Title: SPICE1 (Spindle and centriole-associated protein 1), Homo sapiens

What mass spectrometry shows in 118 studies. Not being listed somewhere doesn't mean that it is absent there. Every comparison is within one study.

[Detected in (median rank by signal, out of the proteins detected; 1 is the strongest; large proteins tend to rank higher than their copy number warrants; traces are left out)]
* hESC-derived organoids | rank 660 of 7200 (1 study)
* T-REx-293 cells | rank 850 of 5200 (1 study)
* COR-L24 cells | rank 2500 of 8500 (1 study)
* NALM-6 cells | rank 3100 of 8100 (1 study)
* MCF7 cells | rank 3700 of 8400 (4 studies, 1800 to 5400)
* HEK293T cells | rank 3700 of 7800 (6 studies, 3100 to 6000)
* KBM-7 cells | rank 3800 of 7500 (1 study)
* cancer cell lines | rank 3700 of 7300 (1 study)
* A375 cells | rank 3900 of 7900 (2 studies, 1700 to 6100)
* MCF7 and T47D cells | rank 3800 of 7400 (1 study)
* EA.hy926 cells | rank 3900 of 7900 (2 studies, 3500 to 4400)
* NCI-H929 cells | rank 4100 of 8500 (1 study)
* RC-K8 cells | rank 4000 of 7800 (1 study)
* HMC3 cells | rank 4200 of 8200 (1 study)
* D283 Med cells | rank 4600 of 9600 (1 study)
* mesenchymal stem cells | rank 4100 of 7500 (1 study)
* KYSE-270 cells | rank 4400 of 8300 (1 study)
* SU.86.86 cells | rank 4300 of 7900 (1 study)
* JJN-3 cells | rank 4400 of 8400 (1 study)
* 22Rv1 cells | rank 3500 of 5200 (1 study)
* TT cells | rank 4400 of 8100 (1 study)
* OV81.2 cells | rank 4200 of 7200 (1 study)
* K029A cells | rank 4000 of 6600 (1 study)
* osteosarcoma cells | rank 4200 of 7100 (1 study)
* placenta barrier model | rank 4200 of 7000 (1 study)
* lentoid bodies | rank 4700 of 8700 (1 study)
* giant cell tumor of bone cells | rank 4300 of 7000 (1 study)
* LNCaP cells | rank 4000 of 6300 (1 study)
* Panc 10.05 cells | rank 3800 of 5500 (1 study)
* HEK293 cells | rank 5100 of 9900 (2 studies, 3400 to 6900)
* OVCAR-3 cells | rank 4800 of 8700 (2 studies, 3800 to 5800)
* HaCaT cells (Homo sapiens with Human alphaherpesvirus 1) | rank 4200 of 6600 (1 study)
* bone marrow mesenchymal stem cells | rank 4400 of 7100 (1 study)
* Ewing sarcoma cells | rank 4500 of 7300 (1 study)
* SH-SY5Y cells | rank 5000 of 9400 (4 studies, 3400 to 5700)
* Jurkat cells | rank 4700 of 8100 (4 studies, 2500 to 6100)
* MDA-MB-231 cells | rank 4300 of 6400 (1 study)
* LNCaP AI cells | rank 4400 of 6700 (1 study)
* K562 cells | rank 4900 of 8100 (3 studies, 4300 to 4900)
* KM12 cells | rank 4400 of 6700 (1 study)
* MD55A3 cells | rank 4800 of 7700 (1 study)
* BT-549 cells | rank 4700 of 7500 (1 study)
* CD4+ T cells | rank 4800 of 7700 (1 study)
* BT-20 cells | rank 4900 of 8100 (1 study)
* Huh7 cells | rank 5400 of 9800 (3 studies, 5300 to 6700)
* iPSC-derived cardiomyocytes | rank 5800 of 11000 (1 study)
* embryonic stem cells | rank 5300 of 9300 (2 studies, 4800 to 5900)
* osteoblasts | rank 4700 of 7100 (1 study)
* HT-29 cells | rank 5000 of 8000 (2 studies, 4200 to 5800)
* urothelial cells (Homo sapiens with BK polyomavirus) | rank 4900 of 7500 (1 study)
* U937 cells | rank 4800 of 7300 (1 study)
* HMy2.C1R cells | rank 5000 of 7700 (1 study)
* PC-3 cells | rank 5200 of 8300 (2 studies, 4800 to 5500)
* A431 cells | rank 5000 of 7900 (1 study)
* urothelial cells | rank 4900 of 7500 (1 study)
* SW1990 cells | rank 4800 of 7000 (1 study)
* SK-MEL-28 cells | rank 6000 of 11000 (1 study)
* HaCaT cells | rank 5200 of 8100 (2 studies, 4300 to 6100)
* LS1034 cells | rank 5200 of 7900 (1 study)
* HEK293 Flp-In cells | rank 5300 of 8400 (1 study)
* embryoid bodies | rank 5000 of 7200 (1 study)
* OV231 cells | rank 5000 of 7200 (1 study)
* U2OS cells | rank 5300 of 8200 (2 studies, 4400 to 6200)
* induced pluripotent stem cells | rank 5500 of 8400 (2 studies, 4600 to 6300)
* iPSC-derived neuronal cells | rank 5300 of 7600 (1 study)
* HT-1080 cells | rank 5700 of 8900 (1 study)
* MDA-MB-468 cells | rank 6400 of 11000 (1 study)
* LS180 cells | rank 6800 of 11000 (1 study)
* kidney tubular epithelial cells | rank 6200 of 9200 (1 study)
* 1321N1 cells | rank 6900 of 11000 (1 study)
* HCT116 cells | rank 7300 of 11000 (1 study)

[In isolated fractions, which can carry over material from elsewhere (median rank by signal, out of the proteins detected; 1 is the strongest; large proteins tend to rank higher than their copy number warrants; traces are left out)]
* KE-37 cells, centrosomes | rank 150 of 3000 (1 study)

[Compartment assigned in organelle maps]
* nucleus (UniProt gives cytoplasm and cytoskeleton) | U2OS cells, CFBE41o- cells
* Golgi apparatus, including endosome and lysosome (UniProt gives cytoplasm and cytoskeleton) | HCC827 cells, MCF7 cells, NCI-H322 cells
* centrosome | HEK293 cells

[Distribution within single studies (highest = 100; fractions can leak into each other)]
* HCC70 cells 100, MCF7 cells 84, LCC2 cells 63, HCC1569 cells 62, down to HCC1187 cells 43
* COR-L24 cells 100, SU.86.86 cells 31, KYSE-270 cells 28, TT cells 28
* SNU-387 cells 100, PH5CH hepatocytes 78, Hep3B cells 63, SNU-182 cells 60, down to PLC/PRF/5 cells 16
* MCF7 cells 100, LNCaP cells 20, U2OS cells 18, Jurkat cells 16, down to HEK293 cells 5
* PH5CM-LTb1 cells 100, PH5CH-LTm cells 94, SNU-387 cells 58, PH5CH cells 45, down to PLC/PRF/5 cells 9
* fractions of HEK293T cells: microsomes 100, SEC61b-positive ER membrane vesicles 88, whole 41

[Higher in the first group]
* patient-derived GNS166 glioma stem cells cultured as adherent neural stem cell cultures | 5 µM FRB44 vs untreated | 1.6x (n=4)
* patient-derived GNS166 glioma stem cells cultured as adherent neural stem cell cultures | 5 µM FRB56 vs untreated | 2.2x (n=4)
* human HEK293 cells | COX6B1 knockout vs wild type | 1.5x (n=3)
* human HEK293T cells | MLN4924 (2 µM, 24 h) vs DMSO | 2.1x (n=3)
* human HEK293T cells | DMAC1 knockout vs wild type | 1.7x (n=3)
* human HEK293T cells | NDUFAF4 knockout vs wild type | 1.5x (n=3)
* human HEK293T cells | NDUFB3 knockout vs wild type | 1.6x (n=3)
* human HEK293T cells | MLN4924 vs DMSO in cysteine-free medium | 1.6x (n=4)
* decellularized extracellular matrix deposited by iPSC-derived cardiac fibroblasts | pro-fibrotic conditions (no bFGF, higher seeding density) vs control (bFGF) | 2.6x (n=3)
* human K029A melanoma cells | chronic BRAF-inhibitor resistant vs parental, both DMSO-treated | 1.6x (n=3)
* human MCF7 breast cancer cells | STARD7 shRNA knockdown vs control shRNA | 1.5x (n=3)
* human pancreatic ductal adenocarcinoma cells | JWJ-01-306 (3 days) vs DMSO | 1.7x (n=3)
* human U251 glioblastoma cells under continuous temozolomide treatment | temozolomide for 6 days vs untreated | 1.9x (n=5)

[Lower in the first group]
* human A375 melanoma cells | CR-1-31-B (10 nM, 36 h) vs DMSO | quantified only in A375 DMSO (n=4)
* human A549 lung adenocarcinoma cells | bleomycin (60 ug/mL, 72 h) vs DMSO control | 1.6x (n=5)
* human A549 cells | influenza A virus infection (18 h) vs mock | 1.7x (n=3)
* human GSC456 glioblastoma stem cells | YRDC knockdown vs control knockdown, both in high threonine medium | 1.3x (n=4)
* human HCC827 lung adenocarcinoma cells | gefitinib-resistant HCC827/GR vs parental HCC827 | quantified only in HCC827 parental (n=3)
* human HCT-116 colon cancer cells | CB039 (24 h) vs DMSO | 1.7x (n=4)
* human FreeStyle 293-F (HEK293) suspension cells | AAV5 triple transfection (72 h) vs mock transfection | 2.4x (n=3)
* human HMC3 microglial cells | narciclasine (24 h) vs DMSO | 2.1x (n=3)
* NP-40-insoluble fraction of human IMR90 lung fibroblasts | replicative senescent vs proliferative, both ATP-supplemented | 1.5x (n=4)
* proliferative early-passage human IMR90 lung fibroblasts | Inflachromene (5 days) vs untreated | quantified only in untreated (n=3)
* induced hepatocytes differentiated from human iPSCs in culture vs human induced pluripotent stem cells | induced hepatocytes vs iPSCs, both control | 1.7x (n=5)
* H9 human embryonic stem cells differentiating into induced neurons by NGN2 induction | day 1 vs day 0 of neuronal differentiation | 1.3x (n=2)
* H9 human embryonic stem cells differentiating into induced neurons by NGN2 induction | day 2 vs day 0 of neuronal differentiation | 1.5x (n=2)
* H9 human embryonic stem cells differentiating into induced neurons by NGN2 induction | day 4 vs day 0 of neuronal differentiation | 1.6x (n=2)
* H9 human embryonic stem cells differentiating into induced neurons by NGN2 induction | day 6 vs day 0 of neuronal differentiation | 1.5x (n=2); this study has 3 more such comparisons
* human induced pluripotent stem cells differentiated into keratinocytes in culture | day 17 of differentiation vs day 0 | 1.7x (n=5)
* human KOLF2.1J iPSCs differentiated into neurons in culture | day 3 of neuronal differentiation vs undifferentiated iPSCs | 3x (n=5)
* human Ff-I01 iPSCs differentiated into hepatocyte-like cells in 2D culture | day 13 of differentiation vs day 0 iPSCs | 1.5x (n=3)
* human K029A melanoma cells | pitavastatin (24 h) vs DMSO, in BRAF-inhibitor resistant cells | 1.4x (n=3)
* chronically BRAF-inhibitor adapted human K029A melanoma cells | pitavastatin (24 h) vs DMSO, in LacZ-expressing cells | 1.4x (n=3)
* human LNCaP cells | compound T (48 h) vs DMSO | 2.1x (n=3)
* human MCF7 breast cancer cells | tamoxifen-resistant (TAMR) vs parental, both serum-starved and unstimulated | 1.7x (n=3)
* human OV231 ovarian cancer cells | wheldone (1 µM, 24 h) vs DMSO | 1.7x (n=3)
* human OV81.2 ovarian cancer cells | wheldone (1 µM, 24 h) vs DMSO | 3.1x (n=3)
* human OVCAR3 ovarian cancer cells | wheldone (1 µM, 24 h) vs DMSO | 2x (n=3)
* human PaTu-8988T pancreatic cancer cells | 5 uM brequinar (24 h) vs DMSO | 1.3x (n=3)
* human ReNcell neural stem cells differentiated into neurons | day 18 vs day 0 of neuronal induction, 3D culture | 1.6x (n=2)
* PMA-differentiated human THP-1 macrophages | MVA infection (12 h) vs mock-infected (12 h) | 1.4x (n=2)
* PMA-differentiated human THP-1 macrophages | MVA infection with cytosine arabinoside (12 h) vs mock-infected (12 h) | 1.3x (n=2)

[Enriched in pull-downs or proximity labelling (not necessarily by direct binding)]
* streptavidin pull-downs of biotinylated proteins from human cells with doxycycline-inducible TurboID fusions | RAF1 catalytic domain-TurboID vs GFP-TurboID, both amino acid starved for 30 min | 2.1x (n=3)
* anti-HA pull-downs from human HEK293 cells | P44L HA-N-MYC pull-down vs control pull-down | 2.1x (n=2)
* streptavidin pull-downs of biotinylated proteins from human HEK293 (Flp-In T-REx) cells expressing PSMA4-miniTurbo vs streptavidin pull-downs of biotinylated proteins from human HEK293 (Flp-In T-REx) cells expressing miniTurbo alone | PSMA4-miniTurbo pull-down vs miniTurbo-only control pull-down, both untreated | 2.2x (n=4)
* anti-HA pull-downs from human HEK293T cells | HA-GABARAP-L2 S87/88A pull-down vs HA-only control | quantified only in S87/88A (n=3)
* streptavidin pull-downs from human HEK293T cells transiently expressing BirA* fusion proteins | BirA*-LSD1 pull-down vs BirA*-NLS | quantified only in LSD1 bait (n=3)
* anti-GFP pull-downs from human HEK293T cells transiently expressing GFP-fusion proteins | GFP-TRIB3 pull-down vs GFP alone | quantified only in TRIB3 WT (n=3)
* anti-GFP pull-downs from human HEK293T cells transiently expressing GFP-fusion proteins | GFP-TRIB3 N-terminal deletion pull-down vs GFP alone | quantified only in TRIB3 dN (n=3)
* anti-GFP pull-downs from human HEK293T cells transiently expressing GFP-fusion proteins | GFP-TRIB3 C-terminal deletion pull-down vs GFP alone | quantified only in TRIB3 dC (n=3)
* anti-AAK1 immunoprecipitates from human hTERT RPE1 cells | anti-AAK1 IP from wild-type vs AAK1 knockout cells | 16x (n=4)
* streptavidin pull-downs of biotinylated proteins from human MRC-5/hTERT lung fibroblasts expressing TurboID fusions | TYK2-TurboID vs TurboID-GFP-NES, both with IFN-α2 for 120 min | quantified only in TYK2 120 min (n=3)
* streptavidin pull-downs from human cells with doxycycline-induced NRAS Q61R expression after 14 days of senescence induction | 673A-Ald probe pull-down vs DMSO no-probe control | quantified only in 673A-Ald probe (n=4)
* streptavidin pull-downs from human cells with doxycycline-induced NRAS Q61R expression after 14 days of senescence induction | 673A-MA probe pull-down vs DMSO no-probe control | quantified only in 673A-MA probe (n=4)
* streptavidin pull-downs from human RPMI8226 cells expressing TurboID-CSN5 | TurboID-CSN5 with biotin vs without biotin | quantified only in biotin (n=3)

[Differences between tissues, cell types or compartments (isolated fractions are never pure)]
* laser-microdissected epithelial cells from human fallopian tube lesions and high-grade serous carcinoma | FOXJ1-positive vs FOXJ1-negative epithelium | 1.8x higher (n=25)
* human HEK293T cells expressing cleavable epitope-tagged SEC61b | microsomes vs cell lysate | 2.3x higher (n=3)
* Homo sapiens | HepG2 cells vs PH5CH hepatocytes | 3.7x lower (n=3)
* extracellular vesicles from conditioned medium of human Jurkat cells | 100,000 g pellet vs 10,000 g pellet | quantified only in 100K pellet (n=3)

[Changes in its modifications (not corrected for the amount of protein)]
* S112 phosphorylation (Q8N0Z3): human A549 cells | HBSS starvation (1 h) vs fed DMEM | 2x lower (n=6)
* S317 phosphorylation (Q8N0Z3): human OVCAR5 ovarian cancer cells | cisplatin for 24 h vs untreated, V5-CT45 cells | 2x higher (n=4)
* S477 phosphorylation (Q8N0Z3): human cardiac myocytes (HCM) in culture | 10% serum (10 min) vs untreated | 14x lower (n=4)
* S548 phosphorylation (Q8N0Z3): human BL-2 Burkitt lymphoma cells | 30 min anti-IgM stimulation vs unstimulated, both with DMSO solvent | 2x lower (n=2)
* S640 phosphorylation (Q8N0Z3): human BL-2 Burkitt lymphoma cells | 30 min anti-IgM stimulation vs unstimulated, both with DMSO solvent | 1.3x higher (n=2)
* S640 phosphorylation (Q8N0Z3): human DLD-1 cells | 10% serum (10 min) vs untreated | 1.7x lower (n=4)
* S640 phosphorylation (Q8N0Z3): human ML-1 cells | 10% serum (10 min) vs untreated | 77x lower (n=4)
* S760 phosphorylation (Q8N0Z3): human cardiac myocytes (HCM) in culture | 10% serum (10 min) vs untreated | 2.2x lower (n=4)
* S760 phosphorylation (Q8N0Z3): human ML-1 cells | 10% serum (10 min) vs untreated | 3.7x lower (n=4)
* S764 phosphorylation (Q8N0Z3): human WM239a melanoma cells stably expressing BRAF V600E | trametinib (1 µM, 2 h) vs DMSO | 2.4x lower (n=4)
* S93 phosphorylation (Q8N0Z3): human hepatocellular carcinoma cells, phosphopeptide-enriched | glucagon vs vehicle | quantified only in glucagon (n=4)
* T235 phosphorylation (Q8N0Z3): human HaCaT cells | 10% serum (10 min) vs untreated | 1.9x higher (n=4)
* T235 phosphorylation (Q8N0Z3): human ML-1 cells | 10% serum (10 min) vs untreated | 1.7x higher (n=4)
* T235 phosphorylation (Q8N0Z3): human retinal pigment epithelial cells | okadaic acid vs untreated | 1.6x lower (n=3)
* T537 phosphorylation (Q8N0Z3): human DLD-1 cells | 10% serum (10 min) vs untreated | 25x lower (n=4)